== PP_5495 Uncharacterized protein in Pseudomonas putida [A0A140FW50] ==

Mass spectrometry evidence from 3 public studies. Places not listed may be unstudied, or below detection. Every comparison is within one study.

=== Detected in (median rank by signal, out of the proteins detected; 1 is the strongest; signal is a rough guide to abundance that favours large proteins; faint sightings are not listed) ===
- cultured cells | rank 1600 of 2600 (3 studies, 1100 to 2100)

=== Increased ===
- 0.5 uM PQQ vs DMSO, start-phase culture, in Pseudomonas putida KT2440 cells: 1.8× (n=4)
- 50 uM PQQ vs DMSO, start-phase culture, in Pseudomonas putida KT2440 cells: 2× (n=4)

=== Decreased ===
- 30 mM NaF vs no NaF in PP_3125 deletion, in Pseudomonas putida KT2440 cells in early exponential growth: 2× (n=3)
- 0.2 mM NaF vs no NaF in crcB deletion, in Pseudomonas putida KT2440 cells in early exponential growth: 1.8× (n=3)

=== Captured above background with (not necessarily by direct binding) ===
- PQQ2 probe vs native PQQ, in Pseudomonas putida KT2440 cells labeled in situ and enriched on streptavidin: 2× (n=4)